## Sus scrofa HSPE1 – 10 kDa heat shock protein, mitochondrial

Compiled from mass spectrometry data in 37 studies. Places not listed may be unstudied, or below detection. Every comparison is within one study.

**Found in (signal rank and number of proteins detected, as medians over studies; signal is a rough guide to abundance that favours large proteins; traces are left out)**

  pancreatic ductal organoids — #49 of 8300 (1 study)
  left ventricle — #97 of 5000 (1 study)
  liver — #90 of 3700 (2 studies, 39 to 140)
  right ventricle — #110 of 5000 (1 study)
  pancreas — #130 of 6500 (2 studies, 120 to 130)
  left atrium — #120 of 5200 (1 study)
  cerebral cortex — #120 of 4600 (1 study)
  skeletal muscle — #51 of 780 (1 study)
  sperm — #77 of 1800 (1 study)
  jejunum — #120 of 3500 (1 study)
  distal colon — #110 of 3200 (1 study)
  right atrium — #140 of 5200 (1 study)
  fermented sausage (Sus scrofa with Lactococcus lactis) — #95 of 1900 (1 study)
  ileum — #140 of 3300 (1 study)
  lung — #160 of 4600 (1 study)
  anterior pituitary cells — #200 of 6400 (1 study)
  sperm — #100 of 1700 (1 study)
  caudate nucleus — #190 of 5100 (1 study)
  heart left ventricle — #140 of 2400 (2 studies, 79 to 200)
  cecum — #190 of 3500 (1 study)
  duodenum — #190 of 3500 (1 study)
  glomerulus — #120 of 1400 (1 study)
  peripheral blood mononuclear cells — #190 of 2800 (1 study)
  lung — #240 of 4200 (2 studies, 120 to 350)
  stomach pylorus — #200 of 3000 (1 study)
  heart — #180 of 2400 (1 study)
  proximal colon — #250 of 3500 (1 study)
  kidney — #260 of 3300 (1 study)
  airway leukocytes — #240 of 2400 (1 study)
  jejunum — #180 of 1300 (1 study)
  IPEC-J2 cells (Sus scrofa with Salmonella enterica) — #230 of 2100 (1 study)
  pituitary gland — #440 of 6400 (1 study)
  jejunum (Sus scrofa domesticus with Porcine epidemic diarrhea virus) — #200 of 1300 (1 study)
  endometrium — #450 of 5100 (1 study)
  IPEC-J2 cells — #310 of 2000 (1 study)
  lung lower lobe — #400 of 3200 (1 study)
  lung upper lobe — #400 of 2900 (1 study)
  oocytes — #310 of 1700 (1 study)
  heart — #330 of 1400 (1 study)
  vocal fold — #470 of 1600 (1 study)
  granulosa cells — #740 of 3700 (2 studies, 660 to 820)
  skeletal muscle — #550 of 1900 (2 studies, 320 to 790)
  small intestine submucosa — #660 of 1300 (1 study)
  breast — #1100 of 2200 (1 study)

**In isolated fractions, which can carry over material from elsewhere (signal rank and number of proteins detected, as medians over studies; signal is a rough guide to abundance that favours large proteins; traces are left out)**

  adrenal cortex, extracellular matrix — #9 of 66 (1 study)
  kidney, cytosol — #100 of 1600 (1 study)
  liver, cytosol — #110 of 1300 (1 study)
  liver, microsomes — #160 of 1800 (1 study)
  stomach, decellularized extracellular matrix — #140 of 660 (1 study)
  small intestine, decellularized extracellular matrix — #160 of 730 (1 study)

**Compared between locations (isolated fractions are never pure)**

  gastrointestinal mucus of adult pig; jejunum vs proximal colon: 1.7× higher (n=3)